## Homo sapiens NBPF1 – NBPF family member NBPF1

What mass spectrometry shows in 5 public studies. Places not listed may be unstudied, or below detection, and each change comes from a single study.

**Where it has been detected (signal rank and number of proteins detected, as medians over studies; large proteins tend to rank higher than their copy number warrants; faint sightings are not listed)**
heart left ventricle	#1300 of 2500 (1 study)
iPSC-derived cardiomyocytes	#4100 of 6000 (1 study)

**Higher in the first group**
human DLD-1 colorectal cancer cells; WEHI-092 (10 µM, 6 h) vs DMSO: 1.8x (n=5)
human DLD-1 colorectal adenocarcinoma cells; WEHI-092 (6 h) vs DMSO: 1.8x (n=5)
human HEK293T cells; MG132 vs DMSO in cysteine-free medium: 4.1x (n=4)
human HT-1080 fibrosarcoma cells; elesclomol with CuCl2 vs vehicle (DMSO): 1.4x (n=3)
human HT-1080 fibrosarcoma cells; RSL3 vs vehicle (DMSO): 1.8x (n=3)